Title: PF3D7_1421400 (DNA-directed RNA polymerase III subunit RPC6), Plasmodium falciparum [A0A144A2J0]

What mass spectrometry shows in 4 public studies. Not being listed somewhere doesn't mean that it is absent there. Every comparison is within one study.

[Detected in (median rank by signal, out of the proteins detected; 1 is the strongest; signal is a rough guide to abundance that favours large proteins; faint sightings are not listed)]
- cultured cells	#2200 of 3800 (2 studies, 2100 to 2300)
- asexual blood stage (Plasmodium falciparum with Homo sapiens)	#3300 of 5900 (1 study)
- gametocytes	#2900 of 4300 (1 study)

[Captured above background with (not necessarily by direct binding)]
- PfSAMS-GFP-BirA pull-down vs wild-type NF54 control pull-down [streptavidin pull-downs from schizont-stage Plasmodium falciparum NF54 parasites cultured in human erythrocytes]: quantified only in PfSAMS BioID (n=3)